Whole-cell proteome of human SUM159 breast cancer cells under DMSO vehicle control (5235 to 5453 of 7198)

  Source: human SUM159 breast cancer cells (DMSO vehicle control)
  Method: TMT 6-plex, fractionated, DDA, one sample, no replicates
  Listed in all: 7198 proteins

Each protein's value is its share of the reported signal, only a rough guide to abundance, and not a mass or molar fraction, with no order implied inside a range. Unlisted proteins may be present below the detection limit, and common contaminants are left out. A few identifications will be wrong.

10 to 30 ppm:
  AASDH, Beta-alanine-activating enzyme [Q4L235]
  ABL1, Tyrosine-protein kinase ABL1 [P00519]
  ABLIM1, Actin-binding LIM protein 1 [O14639]
  ABRAXAS1, BRCA1-A complex subunit Abraxas 1 [Q6UWZ7]
  ACAD8, Isobutyryl-CoA dehydrogenase, mitochondrial [Q9UKU7]
  ADCY3, Adenylate cyclase type 3 [A0A0A0MSC1]
  AK6, Adenylate kinase isoenzyme 6 [Q9Y3D8]
  AMPD3, AMP deaminase 3 [Q01432]
  AP4B1, AP-4 complex subunit beta-1 [Q9Y6B7]
  ARHGAP21, Rho GTPase-activating protein 21 [F8W9U9]
  ARHGEF17, Rho guanine nucleotide exchange factor 17 [Q96PE2]
  ARID4A, AT-rich interactive domain-containing protein 4A [P29374]
  ARL2BP, ADP-ribosylation factor-like protein 2-binding protein [Q9Y2Y0]
  ARL6, ADP-ribosylation factor-like protein 6 [Q9H0F7]
  ARMH3, Armadillo-like helical domain-containing protein 3 [Q5T2E6]
  ATXN3, Ataxin-3 [F5H211]
  BCL7C, B-cell CLL/lymphoma 7 protein family member C [Q8WUZ0]
  BOD1, Biorientation of chromosomes in cell division protein 1 [Q96IK1]
  BORCS6, BLOC-1-related complex subunit 6 [Q96GS4]
  BRD1, Bromodomain-containing protein 1 [O95696]
  BRIP1, Fanconi anemia group J protein [Q9BX63]
  BRWD1, Bromodomain and WD repeat-containing protein 1 [Q9NSI6]
  C2CD2, C2 domain-containing protein 2 [Q9Y426]
  CCDC32, Coiled-coil domain-containing protein 32 [Q9BV29]
  CCDC88C, Protein Daple [Q9P219]
  CCND3, G1/S-specific cyclin-D3 [P30281]
  CD274, Programmed cell death 1 ligand 1 [Q9NZQ7]
  CD99L2, CD99 antigen-like protein 2 [Q8TCZ2]
  CENPQ, Centromere protein Q [Q7L2Z9]
  CEP78, Centrosomal protein of 78 kDa [Q5JTW2]
  CHCHD2, Coiled-coil-helix-coiled-coil-helix domain-containing protein 2 [Q9Y6H1]
  CHKB, Choline/ethanolamine kinase [Q9Y259]
  CHST14, Carbohydrate sulfotransferase 14 [Q8NCH0]
  CHSY1, Chondroitin sulfate synthase 1 [Q86X52]
  CIC, Protein capicua homolog [I3L2J0]
  CNOT8, CCR4-NOT transcription complex subunit 8 [Q9UFF9]
  COPRS, Coordinator of PRMT5 and differentiation stimulator [Q9NQ92]
  COQ8B, Atypical kinase COQ8B, mitochondrial [Q96D53]
  CPNE2, Copine-2 [Q96FN4]
  DIS3L, DIS3-like exonuclease 1 [Q8TF46]
  DMAC2, Distal membrane-arm assembly complex protein 2 [Q9NW81]
  DNAL1, Dynein axonemal light chain 1 [Q4LDG9]
  DNM1, Dynamin-1 [A0A0D9SFE4]
  DPY19L1, Probable C-mannosyltransferase DPY19L1 [A0A1B0GW05]
  DUS1L, tRNA-dihydrouridine(16/17) synthase [NAD(P)(+)]-like [Q6P1R4]
  DUSP11, RNA/RNP complex-1-interacting phosphatase [O75319]
  EHMT2, Histone-lysine N-methyltransferase EHMT2 [A0A0G2JIR1]
  ENDOD1, Endonuclease domain-containing 1 protein [O94919]
  ENSEMBL:ENSBTAP00000024466, (Bos taurus) 44 kDa protein
  ENSEMBL:ENSBTAP00000031360, (Bos taurus) 55 kDa protein
  ENTR1, Endosome-associated-trafficking regulator 1 [Q96C92]
  ERRFI1, ERBB receptor feedback inhibitor 1 [Q9UJM3]
  ETS1, Protein C-ets-1 [P14921]
  EYA3, Protein phosphatase EYA3 [Q99504]
  FAM118A, Protein FAM118A [Q9NWS6]
  FAM169A, Soluble lamin-associated protein of 75 kDa [Q9Y6X4]
  FAM193A, Protein FAM193A [A0A1B0GVL4]
  FAM32A, Protein FAM32A [Q9Y421]
  FAM76A, Protein FAM76A [Q8TAV0]
  FAR1, Fatty acyl-CoA reductase 1 [Q8WVX9]
  FASTKD1, FAST kinase domain-containing protein 1, mitochondrial [Q53R41]
  FERRY3, Ferry endosomal RAB5 effector complex subunit 3 [Q9NQ89]
  FMC1, Protein FMC1 homolog [Q96HJ9]
  FOXP4, Forkhead box protein P4 [Q8IVH2]
  FSTL1, Follistatin-related protein 1 [Q12841]
  GAB1, GRB2-associated-binding protein 1 [Q13480]
  GABPB1, GA-binding protein subunit beta-1 [Q06547]
  GGNBP2, Gametogenetin-binding protein 2 [Q9H3C7]
  GMEB1, Glucocorticoid modulatory element-binding protein 1 [Q9Y692]
  GMNN, Geminin [O75496]
  GPSM2, G-protein-signaling modulator 2 [P81274]
  GRAMD1A, GRAM domain-containing protein 1A [M0QZ12]
  GTF2H2C, General transcription factor IIH subunit 2-like protein [Q6P1K8]
  GTF2H4, General transcription factor IIH subunit 4 [Q92759]
  GTPBP3, 5-taurinomethyluridine-[tRNA] synthase subunit GTPB3, mitochondrial [Q969Y2]
  H0YIV9, Glutamyl-tRNA(Gln) amidotransferase subunit C, mitochondrial
  H2BC26, Histone H2B type 3-B [Q8N257]
  H6PD, GDH/6PGL endoplasmic bifunctional protein [O95479]
  HDAC4, Histone deacetylase 4 [P56524]
  HMG20B, SWI/SNF-related matrix-associated actin-dependent regulator of chromatin subfamily E member 1-related [Q9P0W2]
  HPS6, BLOC-2 complex member HPS6 [Q86YV9]
  HSPA12A, Heat shock 70 kDa protein 12A [O43301]
  HSPBAP1, HSPB1-associated protein 1 [Q96EW2]
  HYCC1, Hyccin [Q9BYI3]
  ID1, DNA-binding protein inhibitor ID-1 [P41134]
  ING3, Inhibitor of growth protein 3 [Q9NXR8]
  IRAK4, Interleukin-1 receptor-associated kinase 4 [Q9NWZ3]
  KBTBD4, Kelch repeat and BTB domain-containing protein 4 [Q9NVX7]
  KCNAB2, Voltage-gated potassium channel subunit beta-2 [Q13303]
  KDM1B, Lysine-specific histone demethylase 2 [Q8NB78]
  KLHL7, Kelch-like protein 7 [Q8IXQ5]
  KMT2B, Histone-lysine N-methyltransferase 2B [Q9UMN6]
  L1RE1, LINE-1 retrotransposable element ORF1 protein [Q9UN81]
  L3MBTL3, Lethal(3)malignant brain tumor-like protein 3 [Q96JM7]
  LAMB3, Laminin subunit beta-3 [Q13751]
  LGALSL, Galectin-related protein [Q3ZCW2]
  LRRC8A, Volume-regulated anion channel subunit LRRC8A [Q8IWT6]
  LRRC8E, Volume-regulated anion channel subunit LRRC8E [Q6NSJ5]
  MAPK3, Mitogen-activated protein kinase 3 [P27361]
  MARCHF7, E3 ubiquitin-protein ligase MARCHF7 [Q9H992]
  MAX, Protein max [P61244]
  MED17, Mediator of RNA polymerase II transcription subunit 17 [Q9NVC6]
  MED20, Mediator of RNA polymerase II transcription subunit 20 [Q9H944]
  MED27, Mediator of RNA polymerase II transcription subunit 27 [Q6P2C8]
  METTL26, Methyltransferase-like 26 [Q96S19]
  MFSD10, Major facilitator superfamily domain-containing protein 10 [D6RE79]
  Mgu, Uroporphyrinogen-III synthase [P10746]
  MIER3, Mesoderm induction early response protein 3 [Q7Z3K6]
  MIF, Macrophage migration inhibitory factor [P14174]
  MLKL, Mixed lineage kinase domain-like protein [Q8NB16]
  MOCS3, Adenylyltransferase and sulfurtransferase MOCS3 [O95396]
  MT1X, Metallothionein-1X [P80297]
  MTCH1, Mitochondrial carrier homolog 1 [Q9NZJ7]
  MTG2, Mitochondrial ribosome-associated GTPase 2 [Q9H4K7]
  MTHFS, 5-formyltetrahydrofolate cyclo-ligase [A0A0U1RQM3]
  MTX2, Metaxin-2 [O75431]
  MVB12A, Multivesicular body subunit 12A [Q96EY5]
  MYEF2, Myelin expression factor 2 [A0A0A0MR39]
  MYL9, Myosin regulatory light polypeptide 9 [P24844]
  N4BP2L2, NEDD4-binding protein 2-like 2 [D6R968]
  NAA30, N-alpha-acetyltransferase 30 [Q147X3]
  NDRG3, NDRG family member 3, isoform CRA_c [Q5TH30]
  NDUFAF3, NADH dehydrogenase [ubiquinone] 1 alpha subcomplex assembly factor 3 [Q9BU61]
  NEBL, Nebulette [O76041]
  NFAT5, Nuclear factor of activated T-cells 5 [O94916]
  NFATC2IP, NFATC2-interacting protein [Q8NCF5]
  NOVA2, RNA-binding protein Nova-2 [Q9UNW9]
  NRBF2, Nuclear receptor-binding factor 2 [Q96F24]
  NSMAF, Protein FAN [Q92636]
  OSCP1, Protein OSCP1 [Q8WVF1]
  PARP10, Poly [ADP-ribose] polymerase [E9PNI7]
  PDRG1, p53 and DNA damage-regulated protein 1 [Q9NUG6]
  PDZD8, PDZ domain-containing protein 8 [Q8NEN9]
  PHF20L1, PHD finger protein 20-like protein 1 [A8MW92]
  PHF8, Histone lysine demethylase PHF8 [Q9UPP1]
  PHKG2, Phosphorylase b kinase gamma catalytic chain, liver/testis isoform [J3KNN3]
  PI4K2B, Phosphatidylinositol 4-kinase type 2-beta [Q8TCG2]
  PIGK, GPI-anchor transamidase [Q92643]
  POMK, Protein O-mannose kinase [Q9H5K3]
  PPP1R14B, Protein phosphatase 1 regulatory subunit 14B [Q96C90]
  PRDM10, PR domain zinc finger protein 10 [Q9NQV6]
  PRKRIP1, PRKR-interacting protein 1 [Q9H875]
  PRMT7, Protein arginine N-methyltransferase 7 [Q9NVM4]
  PTDSS2, Phosphatidylserine synthase 2 [Q9BVG9]
  PTPN13, Tyrosine-protein phosphatase non-receptor type 13 [Q12923]
  PTPRG, Receptor-type tyrosine-protein phosphatase gamma [P23470]
  RBMS1, RNA-binding motif, single-stranded-interacting protein 1 [P29558]
  RBX1, E3 ubiquitin-protein ligase RBX1 [P62877]
  RCAN1, Calcipressin-1 [E9PDJ2]
  RFXAP, Regulatory factor X-associated protein [O00287]
  RHOB, Rho-related GTP-binding protein RhoB [P62745]
  RIPK2, Receptor-interacting serine/threonine-protein kinase 2 [O43353]
  RNF10, E3 ubiquitin-protein ligase RNF10 [Q8N5U6]
  RNF13, E3 ubiquitin-protein ligase RNF13 [O43567]
  RNF168, E3 ubiquitin-protein ligase RNF168 [Q8IYW5]
  RNF181, E3 ubiquitin-protein ligase RNF181 [Q9P0P0]
  RPL22L1, 60S ribosomal protein L22-like 1 [H0Y8C2]
  RTN4IP1, NAD(P)H oxidoreductase RTN4IP1, mitochondrial [Q8WWV3]
  RXRA, Retinoic acid receptor RXR-alpha [P19793]
  SASS6, Spindle assembly abnormal protein 6 homolog [Q6UVJ0]
  SDCCAG8, Serologically defined colon cancer antigen 8 [Q86SQ7]
  SDF2, Stromal cell-derived factor 2 [Q99470]
  SEPT7, Septin-7 [A0A0U1RRM2]
  SETMAR, Histone-lysine N-methyltransferase SETMAR [Q53H47]
  SFXN4, Sideroflexin-4 [Q6P4A7]
  SHARPIN, Sharpin [Q9H0F6]
  SHQ1, Protein SHQ1 homolog [Q6PI26]
  SLC12A6, Solute carrier family 12 member 6 [Q9UHW9]
  SLC30A5, Proton-coupled zinc antiporter SLC30A5 [Q8TAD4]
  SLC44A1, Choline transporter-like protein 1 [Q8WWI5]
  SLX4, Structure-specific endonuclease subunit SLX4 [Q8IY92]
  SMG6, Telomerase-binding protein EST1A [Q86US8]
  SNX12, Sorting nexin-12 [A0A087X0R6]
  STAMBPL1, AMSH-like protease [Q96FJ0]
  STAP2, Signal-transducing adaptor protein 2 [Q9UGK3]
  STARD7, StAR-related lipid transfer protein 7, mitochondrial [Q9NQZ5]
  STARD9, StAR-related lipid transfer protein 9 [Q9P2P6]
  STBD1, Starch-binding domain-containing protein 1 [O95210]
  STN1, CST complex subunit STN1 [Q9H668]
  STRIP2, Striatin-interacting protein 2 [Q9ULQ0]
  TAF1B, TATA box-binding protein-associated factor RNA polymerase I subunit B [Q53T94]
  TARBP1, tRNA (guanosine(18)-2'-O)-methyltransferase TARBP1 [Q13395]
  TCEAL1, Transcription elongation factor A protein-like 1 [Q15170]
  TENT4A, Terminal nucleotidyltransferase 4A [Q5XG87]
  THAP11, THAP domain-containing protein 11 [Q96EK4]
  TMEM164, Transmembrane protein 164 [Q5U3C3]
  TMEM222, Transmembrane protein 222 [Q9H0R3]
  TMEM68, DGAT1/2-independent enzyme synthesizing storage lipids [Q96MH6]
  TMEM87B, Transmembrane protein 87B [Q96K49]
  TMUB1, Transmembrane and ubiquitin-like domain-containing protein 1 [Q9BVT8]
  TRADD, Tumor necrosis factor receptor type 1-associated DEATH domain protein [Q15628]
  TRAF3IP1, TRAF3-interacting protein 1 [Q8TDR0]
  TRIM69, E3 ubiquitin-protein ligase TRIM69 [A0A0G2JPI4]
  TRUB2, Pseudouridylate synthase TRUB2, mitochondrial [O95900]
  TTC21B, Tetratricopeptide repeat protein 21B [Q7Z4L5]
  TTPAL, Alpha-tocopherol transfer protein-like [Q9BTX7]
  TXNIP, Thioredoxin-interacting protein [Q9H3M7]
  UBP1, Upstream-binding protein 1 [Q9NZI7]
  UBQLN2, Ubiquilin-2 [Q9UHD9]
  UFM1, Ubiquitin-fold modifier 1 [P61960]
  UNC119B, Protein unc-119 homolog B [A6NIH7]
  UNG, Uracil-DNA glycosylase [P13051]
  USP3, Ubiquitin carboxyl-terminal hydrolase 3 [Q9Y6I4]
  WDR59, GATOR2 complex protein WDR59 [Q6PJI9]
  WDR83, WD repeat domain-containing protein 83 [Q9BRX9]
  WLS, Protein wntless homolog [Q5T9L3]
  XDH, Xanthine dehydrogenase/oxidase [P47989]
  XPR1, Solute carrier family 53 member 1 [Q9UBH6]
  YIF1B, Protein YIF1B [Q5BJH7]
  YIPF3, Protein YIPF3 [E7EQR8]
  ZCCHC17, Nucleolar protein of 40 kDa [A0A087WXF8]
  ZCCHC7, Zinc finger CCHC domain-containing protein 7 [Q8N3Z6]
  ZCCHC9, Zinc finger CCHC domain-containing protein 9 [Q8N567]
  ZFPL1, Zinc finger protein-like 1 [O95159]
  ZFYVE19, Abscission/NoCut checkpoint regulator [Q96K21]
  ZFYVE21, Zinc finger FYVE domain-containing protein 21 [Q9BQ24]
  ZMYND11, Zinc finger MYND domain-containing protein 11 [Q15326]
  ZNF451, E3 SUMO-protein ligase ZNF451 [Q9Y4E5]
  ZNF586, Zinc finger protein 586 [Q9NXT0]